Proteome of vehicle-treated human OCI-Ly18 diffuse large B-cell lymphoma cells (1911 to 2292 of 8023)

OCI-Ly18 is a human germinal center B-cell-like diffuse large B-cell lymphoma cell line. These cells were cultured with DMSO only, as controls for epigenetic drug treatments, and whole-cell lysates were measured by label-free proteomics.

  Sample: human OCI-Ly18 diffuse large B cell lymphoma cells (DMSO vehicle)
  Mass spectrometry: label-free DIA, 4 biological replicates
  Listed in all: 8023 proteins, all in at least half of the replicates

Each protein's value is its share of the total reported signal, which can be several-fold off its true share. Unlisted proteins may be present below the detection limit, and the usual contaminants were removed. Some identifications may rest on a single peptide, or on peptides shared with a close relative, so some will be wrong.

| Gene | Name | Share (ppm) |
| --- | --- | --- |
| NDUFA2 | NADH dehydrogenase [ubiquinone] 1 alpha subcomplex subunit 2 | 55 |
| MBD1 | Methyl-CpG-binding domain protein 1 | 55 |
| LNPEP | Leucyl-cystinyl aminopeptidase | 55 |
| ISOC1 | Isochorismatase domain-containing protein 1 | 55 |
| ZAP70 | Tyrosine-protein kinase ZAP-70 | 54 |
| SRP19 | Signal recognition particle 19 kDa protein | 54 |
| SCAMP3 | Secretory carrier-associated membrane protein 3 | 54 |
| ALDH7A1 | Alpha-aminoadipic semialdehyde dehydrogenase | 54 |
| PMVK | Phosphomevalonate kinase | 54 |
| PPT1 | Palmitoyl-protein thioesterase 1 | 54 |
| METTL1 | tRNA (guanine-N(7)-)-methyltransferase | 54 |
| VPS51 | Vacuolar protein sorting-associated protein 51 homolog | 54 |
| TCF4 | Transcription factor 4 | 54 |
| TIMM10 | Mitochondrial import inner membrane translocase subunit Tim10 | 54 |
| LSM2 | U6 snRNA-associated Sm-like protein LSm2 | 54 |
| ANKHD1 | Ankyrin repeat and KH domain-containing protein 1 | 54 |
| MRPL34 | Large ribosomal subunit protein bL34m | 54 |
| TMED7 | Transmembrane emp24 domain-containing protein 7 | 54 |
| STAG2 | Cohesin subunit SA-2 | 54 |
| SLBP | Histone RNA hairpin-binding protein | 54 |
| PAFAH1B2 | Platelet-activating factor acetylhydrolase IB subunit alpha2 | 54 |
| MYH14 | Myosin-14 | 54 |
| MRPL39 | Large ribosomal subunit protein mL39 | 54 |
| KIF15 | Kinesin-like protein KIF15 | 54 |
| GEMIN5 | Gem-associated protein 5 | 54 |
| DCPS | m7GpppX diphosphatase | 54 |
| RRP9 | U3 small nucleolar RNA-interacting protein 2 | 54 |
| CCDC22 | Coiled-coil domain-containing protein 22 | 54 |
| UBR7 | Putative E3 ubiquitin-protein ligase UBR7 | 54 |
| NDUFB3 | NADH dehydrogenase [ubiquinone] 1 beta subcomplex subunit 3 | 54 |
| BCAS2 | Pre-mRNA-splicing factor SPF27 | 54 |
| PNO1 | RNA-binding protein PNO1 | 54 |
| CCDC86 | Coiled-coil domain-containing protein 86 | 54 |
| ATL2 | Atlastin-2 | 54 |
| PPP2R5D | Serine/threonine-protein phosphatase 2A 56 kDa regulatory subunit delta isoform | 54 |
| NOL7 | U3 small nucleolar RNA-associated protein NOL7 | 54 |
| CIAO1 | Probable cytosolic iron-sulfur protein assembly protein CIAO1 | 54 |
| SCAF1 | Splicing factor, arginine/serine-rich 19 | 53 |
| MRPS35 | Small ribosomal subunit protein mS35 | 53 |
| TSFM | Elongation factor Ts, mitochondrial | 53 |
| SRPRB | Signal recognition particle receptor subunit beta | 53 |
| ATL3 | Atlastin-3 | 53 |
| CHRAC1 | Chromatin accessibility complex protein 1 | 53 |
| GNL3L | Guanine nucleotide-binding protein-like 3-like protein | 53 |
| RSU1 | Ras suppressor protein 1 | 53 |
| SNAP23 | Synaptosomal-associated protein 23 | 53 |
| DNAJC2 | DnaJ homolog subfamily C member 2 | 53 |
| SLC25A6 | ADP/ATP translocase 3 | 53 |
| ACYP1 | Acylphosphatase-1 | 53 |
| COASY | Bifunctional coenzyme A synthase | 53 |
| DYNLT1 | Dynein light chain Tctex-type 1 | 53 |
| MGMT | Methylated-DNA--protein-cysteine methyltransferase | 53 |
| SLC25A10 | Mitochondrial dicarboxylate carrier | 53 |
| PWP2 | Periodic tryptophan protein 2 homolog | 53 |
| MMS19 | MMS19 nucleotide excision repair protein homolog | 53 |
| TRAPPC3 | Trafficking protein particle complex subunit 3 | 53 |
| NDUFB5 | NADH dehydrogenase [ubiquinone] 1 beta subcomplex subunit 5, mitochondrial | 53 |
| PTDSS1 | Phosphatidylserine synthase 1 | 53 |
| RPIA | Ribose-5-phosphate isomerase | 52 |
| KNTC1 | Kinetochore-associated protein 1 | 52 |
| MAGT1 | Dolichyl-diphosphooligosaccharide--protein glycosyltransferase subunit MAGT1 | 52 |
| OGDH | 2-oxoglutarate dehydrogenase complex component E1 | 52 |
| PMM2 | Phosphomannomutase 2 | 52 |
| DHX8 | ATP-dependent RNA helicase DHX8 | 52 |
| OGT | UDP-N-acetylglucosamine--peptide N-acetylglucosaminyltransferase 110 kDa subunit | 52 |
| NUP160 | Nuclear pore complex protein Nup160 | 52 |
| SPAG5 | Sperm-associated antigen 5 | 52 |
| MCCC1 | Methylcrotonoyl-CoA carboxylase subunit alpha, mitochondrial | 52 |
| NUDCD1 | NudC domain-containing protein 1 | 52 |
| PAPSS1 | Bifunctional 3'-phosphoadenosine 5'-phosphosulfate synthase 1 | 52 |
| IFIT5 | Interferon-induced protein with tetratricopeptide repeats 5 | 52 |
| CASP2 | Caspase-2 | 52 |
| FXN | Frataxin, mitochondrial | 52 |
| CDK2 | Cyclin-dependent kinase 2 | 52 |
| APLP2 | Amyloid beta precursor like protein 2 | 52 |
| ELP3 | Elongator complex protein 3 | 52 |
| TCF25 | Ribosome quality control complex subunit TCF25 | 52 |
| GTSE1 | G2 and S phase-expressed protein 1 | 52 |
| TWF2 | Twinfilin-2 | 51 |
| ABHD10 | Palmitoyl-protein thioesterase ABHD10, mitochondrial | 51 |
| AP1M1 | AP-1 complex subunit mu-1 | 51 |
| MRPL43 | Large ribosomal subunit protein mL43 | 51 |
| POR | NADPH--cytochrome P450 reductase | 51 |
| UBE2O | (E3-independent) E2 ubiquitin-conjugating enzyme | 51 |
| USP11 | Ubiquitin carboxyl-terminal hydrolase 11 | 51 |
| PRKAR2A | cAMP-dependent protein kinase type II-alpha regulatory subunit | 51 |
| DTX1 | E3 ubiquitin-protein ligase DTX1 | 51 |
| TMOD3 | Tropomodulin-3 | 51 |
| ELP1 | Elongator complex protein 1 | 51 |
| NOL6 | Nucleolar protein 6 | 51 |
| MARCKS | Myristoylated alanine-rich C-kinase substrate | 51 |
| KIAA2013 | Uncharacterized protein KIAA2013 | 51 |
| KHDRBS3 | KH domain-containing, RNA-binding, signal transduction-associated protein 3 | 51 |
| MRM3 | rRNA methyltransferase 3, mitochondrial | 51 |
| ACSL4 | Long-chain-fatty-acid--CoA ligase 4 | 51 |
| CAB39 | Calcium-binding protein 39 | 51 |
| OCIAD2 | OCIA domain-containing protein 2 | 51 |
| DDRGK1 | DDRGK domain-containing protein 1 | 51 |
| TTF2 | Transcription termination factor 2 | 51 |
| SASH3 | SAM and SH3 domain-containing protein 3 | 51 |
| PBRM1 | Protein polybromo-1 | 51 |
| HSD17B7 | 3-keto-steroid reductase/17-beta-hydroxysteroid dehydrogenase 7 | 51 |
| DDX56 | Probable ATP-dependent RNA helicase DDX56 | 51 |
| EXOSC10 | Exosome complex component 10 | 50 |
| FMR1 | Fragile X messenger ribonucleoprotein 1 | 50 |
| TRMT61A | tRNA (adenine(58)-N(1))-methyltransferase catalytic subunit TRMT61A | 50 |
| MRPL51 | Large ribosomal subunit protein mL51 | 50 |
| NCBP3 | Nuclear cap-binding protein subunit 3 | 50 |
| SLK | STE20-like serine/threonine-protein kinase | 50 |
| NXN | Nucleoredoxin | 50 |
| CUL2 | Cullin-2 | 50 |
| STK39 | STE20/SPS1-related proline-alanine-rich protein kinase | 50 |
| ZRANB2 | Zinc finger Ran-binding domain-containing protein 2 | 50 |
| SEC24C | Protein transport protein Sec24C | 50 |
| KIF21A | Kinesin-like protein KIF21A | 50 |
| ATAD2 | ATPase family AAA domain-containing protein 2 | 50 |
| PPP1R10 | Serine/threonine-protein phosphatase 1 regulatory subunit 10 | 50 |
| SCAMP1 | Secretory carrier-associated membrane protein 1 | 50 |
| HACD3 | Very-long-chain (3R)-3-hydroxyacyl-CoA dehydratase 3 | 50 |
| TUBGCP2 | Gamma-tubulin complex component 2 | 50 |
| MRPL22 | Large ribosomal subunit protein uL22m | 50 |
| LAPTM5 | Lysosomal-associated transmembrane protein 5 | 50 |
| TIMM21 | Mitochondrial import inner membrane translocase subunit Tim21 | 50 |
| FAM162A | Protein FAM162A | 49 |
| STUB1 | E3 ubiquitin-protein ligase CHIP | 49 |
| ERO1A | ERO1-like protein alpha | 49 |
| MRPL30 | Large ribosomal subunit protein uL30m | 49 |
| LEO1 | RNA polymerase-associated protein LEO1 | 49 |
| SERINC5 | Serine incorporator 5 | 49 |
| NOMO1 | BOS complex subunit NOMO1 | 49 |
| ITPR1 | Inositol 1,4,5-trisphosphate-gated calcium channel ITPR1 | 49 |
| RCL1 | RNA 3'-terminal phosphate cyclase-like protein | 49 |
| C11orf98 | Uncharacterized protein C11orf98 | 49 |
| CNN2 | Calponin-2 | 49 |
| NOP53 | Ribosome biogenesis protein NOP53 | 49 |
| RAB5B | Ras-related protein Rab-5B | 49 |
| USP9X | Ubiquitin carboxyl-terminal hydrolase 9X | 49 |
| APMAP | Adipocyte plasma membrane-associated protein | 49 |
| MAPKAPK3 | MAP kinase-activated protein kinase 3 | 49 |
| LSM7 | U6 snRNA-associated Sm-like protein LSm7 | 49 |
| PPP1R12A | Protein phosphatase 1 regulatory subunit 12A | 49 |
| UFM1 | Ubiquitin-fold modifier 1 | 49 |
| DERA | Deoxyribose-phosphate aldolase | 49 |
| USP10 | Ubiquitin carboxyl-terminal hydrolase 10 | 49 |
| POGZ | Pogo transposable element with ZNF domain | 49 |
| LYPLA2 | Acyl-protein thioesterase 2 | 49 |
| ABCB10 | ATP-binding cassette sub-family B member 10, mitochondrial | 49 |
| GRWD1 | Glutamate-rich WD repeat-containing protein 1 | 49 |
| WDR33 | pre-mRNA 3' end processing protein WDR33 | 49 |
| MRPL4 | Large ribosomal subunit protein uL4m | 49 |
| INPPL1 | Phosphatidylinositol 3,4,5-trisphosphate 5-phosphatase 2 | 49 |
| CLPX | ATP-dependent clpX-like chaperone, mitochondrial | 49 |
| FKBP11 | Peptidyl-prolyl cis-trans isomerase FKBP11 | 49 |
| TUBA1A | Tubulin alpha-1A chain | 49 |
| SNTB1 | Beta-1-syntrophin | 49 |
| CCNB1 | G2/mitotic-specific cyclin-B1 | 49 |
| UBLCP1 | Ubiquitin-like domain-containing CTD phosphatase 1 | 49 |
| TMEM123 | Porimin | 49 |
| SRPK1 | SRSF protein kinase 1 | 49 |
| RFC5 | Replication factor C subunit 5 | 48 |
| ORC3 | Origin recognition complex subunit 3 | 48 |
| INTS13 | Integrator complex subunit 13 | 48 |
| SNX27 | Sorting nexin-27 | 48 |
| NUP85 | Nuclear pore complex protein Nup85 | 48 |
| UFD1 | Ubiquitin recognition factor in ER-associated degradation protein 1 | 48 |
| CDK6 | Cyclin-dependent kinase 6 | 48 |
| PDXP | Chronophin | 48 |
| SPEN | Msx2-interacting protein | 48 |
| ZC3H4 | Zinc finger CCCH domain-containing protein 4 | 48 |
| WDR77 | Methylosome protein WDR77 | 48 |
| BCKDHA | 2-oxoisovalerate dehydrogenase subunit alpha, mitochondrial | 48 |
| HDAC7 | Histone deacetylase 7 | 48 |
| OSTF1 | Osteoclast-stimulating factor 1 | 48 |
| HSDL2 | Hydroxysteroid dehydrogenase-like protein 2 | 48 |
| LARP7 | La-related protein 7 | 48 |
| PRP4K | Serine/threonine-protein kinase PRP4 homolog | 48 |
| ANAPC1 | Anaphase-promoting complex subunit 1 | 48 |
| ATG3 | Ubiquitin-like-conjugating enzyme ATG3 | 48 |
| MRPS16 | Small ribosomal subunit protein bS16m | 48 |
| IREB2 | Iron-responsive element-binding protein 2 | 48 |
| MAP2K4 | Dual specificity mitogen-activated protein kinase kinase 4 | 48 |
| AKAP8 | A-kinase anchor protein 8 | 48 |
| MRPS18A | Large ribosomal subunit protein mL66 | 48 |
| PAM16 | Mitochondrial import inner membrane translocase subunit TIM16 | 48 |
| MRPS6 | Small ribosomal subunit protein bS6m | 48 |
| CFAP20 | Cilia- and flagella-associated protein 20 | 48 |
| SKIC8 | Superkiller complex protein 8 | 48 |
| PACSIN2 | Protein kinase C and casein kinase substrate in neurons protein 2 | 48 |
| POLR1B | DNA-directed RNA polymerase I subunit RPA2 | 48 |
| FAIM | Fas apoptotic inhibitory molecule 1 | 48 |
| CFAP298 | Cilia- and flagella-associated protein 298 | 48 |
| NEDD4L | E3 ubiquitin-protein ligase NEDD4-like | 48 |
| ATP2B4 | Plasma membrane calcium-transporting ATPase 4 | 48 |
| PPP1R7 | Protein phosphatase 1 regulatory subunit 7 | 48 |
| MRPL38 | Large ribosomal subunit protein mL38 | 48 |
| BOP1 | Ribosome biogenesis protein BOP1 | 48 |
| PHYH | Phytanoyl-CoA dioxygenase, peroxisomal | 48 |
| TBCE | Tubulin-specific chaperone E | 48 |
| NUP133 | Nuclear pore complex protein Nup133 | 48 |
| GMDS | GDP-mannose 4,6 dehydratase | 47 |
| SERPINH1 | Serpin H1 | 47 |
| FAM3C | Protein FAM3C | 47 |
| SEC11C | Signal peptidase complex catalytic subunit SEC11C | 47 |
| GTF2H2C | General transcription factor IIH subunit 2-like protein | 47 |
| MRPS27 | Small ribosomal subunit protein mS27 | 47 |
| DAP3 | Small ribosomal subunit protein mS29 | 47 |
| MBLAC2 | Acyl-coenzyme A thioesterase MBLAC2 | 47 |
| SAR1B | Small COPII coat GTPase SAR1B | 47 |
| PTK2B | Protein-tyrosine kinase 2-beta | 47 |
| KAT7 | Histone acetyltransferase KAT7 | 47 |
| KGD4 | Alpha-ketoglutarate dehydrogenase component 4 | 47 |
| RAB18 | Ras-related protein Rab-18 | 47 |
| PDCL3 | Phosducin-like protein 3 | 47 |
| UFL1 | E3 UFM1-protein ligase 1 | 47 |
| TMA16 | Translation machinery-associated protein 16 | 47 |
| ZC3H11A | Zinc finger CCCH domain-containing protein 11A | 47 |
| PWP1 | Periodic tryptophan protein 1 homolog | 47 |
| CZIB | CXXC motif containing zinc binding protein | 47 |
| NUCB2 | Nucleobindin-2 | 47 |
| CCNT1 | Cyclin-T1 | 47 |
| ICAM2 | Intercellular adhesion molecule 2 | 47 |
| PCYT2 | Ethanolamine-phosphate cytidylyltransferase | 47 |
| NDUFS5 | NADH dehydrogenase [ubiquinone] iron-sulfur protein 5 | 47 |
| CPT1A | Carnitine O-palmitoyltransferase 1, liver isoform | 47 |
| RPRD2 | Regulation of nuclear pre-mRNA domain-containing protein 2 | 47 |
| PPP1R14B | Protein phosphatase 1 regulatory subunit 14B | 47 |
| WASHC5 | WASH complex subunit 5 | 47 |
| RALBP1 | RalA-binding protein 1 | 47 |
| NPLOC4 | Nuclear protein localization protein 4 homolog | 46 |
| CSTF2 | Cleavage stimulation factor subunit 2 | 46 |
| MRPL3 | Large ribosomal subunit protein uL3m | 46 |
| SP3 | Transcription factor Sp3 | 46 |
| BCL2 | Apoptosis regulator Bcl-2 | 46 |
| C17orf75 | Protein Njmu-R1 | 46 |
| CYB5B | Cytochrome b5 type B | 46 |
| SLC7A1 | High affinity cationic amino acid transporter 1 | 46 |
| OPA1 | Dynamin-like GTPase OPA1, mitochondrial | 46 |
| DCUN1D1 | DCN1-like protein 1 | 46 |
| LAMTOR4 | Ragulator complex protein LAMTOR4 | 46 |
| UCHL3 | Ubiquitin carboxyl-terminal hydrolase isozyme L3 | 46 |
| FKBP8 | Peptidyl-prolyl cis-trans isomerase FKBP8 | 46 |
| KRR1 | KRR1 small subunit processome component homolog | 46 |
| LYRM7 | Complex III assembly factor LYRM7 | 46 |
| ELP2 | Elongator complex protein 2 | 46 |
| TCF3 | Transcription factor E2-alpha | 46 |
| RUFY1 | RUN and FYVE domain-containing protein 1 | 46 |
| ZFR | Zinc finger RNA-binding protein | 46 |
| TM7SF2 | Delta(14)-sterol reductase TM7SF2 | 46 |
| AP3D1 | AP-3 complex subunit delta-1 | 46 |
| RBM12B | RNA-binding protein 12B | 46 |
| MESD | LRP chaperone MESD | 46 |
| SLC38A2 | Sodium-coupled neutral amino acid symporter 2 | 46 |
| TMX3 | Protein disulfide-isomerase TMX3 | 46 |
| DDX20 | Probable ATP-dependent RNA helicase DDX20 | 45 |
| RBM6 | RNA-binding protein 6 | 45 |
| SERINC1 | Serine incorporator 1 | 45 |
| PML | Protein PML | 45 |
| GNL1 | Guanine nucleotide-binding protein-like 1 | 45 |
| SEH1L | Nucleoporin SEH1 | 45 |
| MRPL48 | Large ribosomal subunit protein mL48 | 45 |
| CLASP1 | CLIP-associating protein 1 | 45 |
| LIMD2 | LIM domain-containing protein 2 | 45 |
| SEC16A | Protein transport protein Sec16A | 45 |
| SQSTM1 | Sequestosome-1 | 45 |
| KDM1A | Lysine-specific histone demethylase 1A | 45 |
| SEMA4D | Semaphorin-4D | 45 |
| RSBN1 | Lysine-specific demethylase 9 | 45 |
| UPF2 | Regulator of nonsense transcripts 2 | 45 |
| NCLN | BOS complex subunit NCLN | 45 |
| COPZ1 | Coatomer subunit zeta-1 | 45 |
| ST14 | Suppressor of tumorigenicity 14 protein | 45 |
| PPP6R1 | Serine/threonine-protein phosphatase 6 regulatory subunit 1 | 45 |
| RBM10 | RNA-binding protein 10 | 45 |
| METTL13 | eEF1A lysine and N-terminal methyltransferase | 45 |
| WBP2 | WW domain-binding protein 2 | 45 |
| ERLIN2 | Erlin-2 | 45 |
| FTH1 | Ferritin heavy chain | 45 |
| JPT2 | Jupiter microtubule associated homolog 2 | 45 |
| CDK9 | Cyclin-dependent kinase 9 | 45 |
| SPC24 | Kinetochore protein Spc24 | 45 |
| NLE1 | Notchless protein homolog 1 | 45 |
| FKBP2 | Peptidyl-prolyl cis-trans isomerase FKBP2 | 45 |
| IRAK4 | Interleukin-1 receptor-associated kinase 4 | 45 |
| FECH | Ferrochelatase, mitochondrial | 45 |
| WAS | Actin nucleation-promoting factor WAS | 45 |
| KEAP1 | Kelch-like ECH-associated protein 1 | 45 |
| YARS2 | Tyrosine--tRNA ligase, mitochondrial | 45 |
| AGO2 | Protein argonaute-2 | 45 |
| NPRL2 | GATOR1 complex protein NPRL2 | 45 |
| GSPT2 | Eukaryotic peptide chain release factor GTP-binding subunit ERF3B | 45 |
| POLD2 | DNA polymerase delta subunit 2 | 45 |
| CBR1 | Carbonyl reductase [NADPH] 1 | 45 |
| SHMT1 | Serine hydroxymethyltransferase, cytosolic | 45 |
| RHEB | GTP-binding protein Rheb | 44 |
| PCM1 | Pericentriolar material 1 protein | 44 |
| ADI1 | Acireductone dioxygenase | 44 |
| CSTF3 | Cleavage stimulation factor subunit 3 | 44 |
| INPP5D | Phosphatidylinositol 3,4,5-trisphosphate 5-phosphatase 1 | 44 |
| SCARB2 | Lysosome membrane protein 2 | 44 |
| EIF2B5 | Translation initiation factor eIF2B subunit epsilon | 44 |
| NBN | Nibrin | 44 |
| SMPD4 | Sphingomyelin phosphodiesterase 4 | 44 |
| TXLNA | Alpha-taxilin | 44 |
| VAT1L | Synaptic vesicle membrane protein VAT-1 homolog-like | 44 |
| TTI1 | TELO2-interacting protein 1 homolog | 44 |
| NELFB | Negative elongation factor B | 44 |
| RTCA | RNA 3'-terminal phosphate cyclase | 44 |
| MFN2 | Mitofusin-2 | 44 |
| PGP | Glycerol-3-phosphate phosphatase | 44 |
| SPAST | Spastin | 44 |
| EDC3 | Enhancer of mRNA-decapping protein 3 | 44 |
| NRDC | Nardilysin | 44 |
| CD53 | Leukocyte surface antigen CD53 | 44 |
| NAPA | Alpha-soluble NSF attachment protein | 44 |
| MPHOSPH8 | M-phase phosphoprotein 8 | 44 |
| CLINT1 | Clathrin interactor 1 | 44 |
| ADPGK | ADP-dependent glucokinase | 44 |
| BROX | BRO1 domain-containing protein BROX | 44 |
| WNK1 | Serine/threonine-protein kinase WNK1 | 44 |
| NDUFAF4 | NADH dehydrogenase [ubiquinone] 1 alpha subcomplex assembly factor 4 | 44 |
| ITGA4 | Integrin alpha-4 | 44 |
| NUP88 | Nuclear pore complex protein Nup88 | 44 |
| CHAF1B | Chromatin assembly factor 1 subunit B | 44 |
| SYVN1 | E3 ubiquitin-protein ligase synoviolin | 44 |
| KPNA4 | Importin subunit alpha-3 | 44 |
| CSTF2T | Cleavage stimulation factor subunit 2 tau variant | 44 |
| PPP1R18 | Phostensin | 44 |
| TOLLIP | Toll-interacting protein | 44 |
| ARL6IP5 | PRA1 family protein 3 | 44 |
| VPS36 | Vacuolar protein-sorting-associated protein 36 | 43 |
| SCD | Stearoyl-CoA desaturase | 43 |
| SLC35A1 | CMP-sialic acid transporter | 43 |
| SLU7 | Pre-mRNA-splicing factor SLU7 | 43 |
| ATP2C1 | Calcium-transporting ATPase type 2C member 1 | 43 |
| PPP4R1 | Serine/threonine-protein phosphatase 4 regulatory subunit 1 | 43 |
| PPME1 | Protein phosphatase methylesterase 1 | 43 |
| HMBS | Porphobilinogen deaminase | 43 |
| SCAF8 | SR-related and CTD-associated factor 8 | 43 |
| FLII | Protein flightless-1 homolog | 43 |
| MDN1 | Midasin | 43 |
| CNOT9 | CCR4-NOT transcription complex subunit 9 | 43 |
| MEF2D | Myocyte-specific enhancer factor 2D | 43 |
| SLC4A7 | Sodium bicarbonate cotransporter 3 | 43 |
| MRPL27 | Large ribosomal subunit protein bL27m | 43 |
| AP3M1 | AP-3 complex subunit mu-1 | 43 |
| MTX1 | Metaxin-1 | 43 |
| DARS2 | Aspartate--tRNA ligase, mitochondrial | 43 |
| P3H1 | Prolyl 3-hydroxylase 1 | 43 |
| MRPL37 | Large ribosomal subunit protein mL37 | 43 |
| KIFC1 | Kinesin-like protein KIFC1 | 43 |
| ABCB6 | ATP-binding cassette sub-family B member 6 | 43 |
| PRPF38B | Pre-mRNA-splicing factor 38B | 43 |
| LARP4 | La-related protein 4 | 43 |
| PEF1 | Peflin | 43 |
| BAG6 | Large proline-rich protein BAG6 | 43 |
| RBM28 | RNA-binding protein 28 | 43 |
| GTF2E1 | General transcription factor IIE subunit 1 | 43 |
| CPOX | Oxygen-dependent coproporphyrinogen-III oxidase, mitochondrial | 43 |
| TNPO3 | Transportin-3 | 43 |
| MT-ND4 | NADH-ubiquinone oxidoreductase chain 4 | 43 |
| TM9SF2 | Transmembrane 9 superfamily member 2 | 43 |
| CAAP1 | Caspase activity and apoptosis inhibitor 1 | 43 |
| UTP14A | U3 small nucleolar RNA-associated protein 14 homolog A | 42 |
| KTI12 | Protein KTI12 homolog | 42 |
| MRPL24 | Large ribosomal subunit protein uL24m | 42 |
| CMC1 | COX assembly mitochondrial protein homolog | 42 |
| LRSAM1 | E3 ubiquitin-protein ligase LRSAM1 | 42 |
| UBR5 | E3 ubiquitin-protein ligase UBR5 | 42 |
| PALS2 | Protein PALS2 | 42 |
| IDE | Insulin-degrading enzyme | 42 |
| MRPS7 | Small ribosomal subunit protein uS7m | 42 |
| NTPCR | Cancer-related nucleoside-triphosphatase | 42 |
| PCID2 | PCI domain-containing protein 2 | 42 |
| UBE2J1 | Ubiquitin-conjugating enzyme E2 J1 | 42 |
| RAB39A | Ras-related protein Rab-39A | 42 |
| DPYSL5 | Dihydropyrimidinase-related protein 5 | 42 |
| VASP | Vasodilator-stimulated phosphoprotein | 42 |
| NAXE | NAD(P)H-hydrate epimerase | 42 |
| BIN1 | Myc box-dependent-interacting protein 1 | 42 |
| UBE2T | Ubiquitin-conjugating enzyme E2 T | 42 |
| OAS2 | 2'-5'-oligoadenylate synthase 2 | 42 |
| CIRBP | Cold-inducible RNA-binding protein | 42 |